## PEPD – AMP_N domain-containing protein, Gallus gallus [A0A1D5PX97]

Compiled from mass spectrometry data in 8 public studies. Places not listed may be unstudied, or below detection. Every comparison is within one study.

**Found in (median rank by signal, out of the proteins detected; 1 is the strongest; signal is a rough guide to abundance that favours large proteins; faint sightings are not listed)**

* bursa of Fabricius (Gallus gallus with Reticuloendotheliosis virus) [#640 of 5600 (1 study)]
* blood plasma [#330 of 660 (1 study)]
* chondrogenic micromass culture [#1200 of 5900 (1 study)]
* liver [#1100 of 5300 (1 study)]
* brain [#1400 of 6300 (1 study)]
* midbrain [#1800 of 5800 (1 study)]
* DT40 cells [#2100 of 6100 (1 study)]

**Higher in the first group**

* chondrogenic micromass cultures from chicken embryonic limb bud chondroprogenitor cells; day 15 vs day 1 of chondrogenic culture: 1.9x (n=3)
* chondrogenic micromass cultures from chicken embryonic limb bud chondroprogenitor cells; day 6 vs day 1 of chondrogenic culture: 3x (n=3)

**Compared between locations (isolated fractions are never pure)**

* Gallus gallus embryo cells; migrasomes (trypsin) vs cell body: 1.3x lower (n=2)